iscS2 Cysteine desulfurase IscS, Clostridioides difficile

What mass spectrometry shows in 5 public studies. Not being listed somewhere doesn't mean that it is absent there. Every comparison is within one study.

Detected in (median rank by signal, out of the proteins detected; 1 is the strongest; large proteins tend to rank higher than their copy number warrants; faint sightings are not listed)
• spores; #75 of 1100 (1 study)
• cultured cells; #220 of 1600 (3 studies, 38 to 250)
• cultured cells (Clostridioides difficile with Agathobacter rectalis); #260 of 1700 (1 study)

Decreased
• spores of Clostridioides difficile 630 vs vegetative cells of Clostridioides difficile 630 grown in culture; spores vs vegetative cells: 8.9x (n=3)